PF3D7_0412300 Phosphopantothenoylcysteine synthetase, putative in Plasmodium falciparum

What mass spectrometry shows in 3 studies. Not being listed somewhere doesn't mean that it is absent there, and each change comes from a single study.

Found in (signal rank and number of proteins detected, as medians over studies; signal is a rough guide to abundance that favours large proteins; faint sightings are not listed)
  gametocytes [#1700 of 4300 (1 study)]
  cultured cells [#2500 of 3600 (1 study)]
  asexual blood stage (Plasmodium falciparum with Homo sapiens) [#3200 of 5900 (1 study)]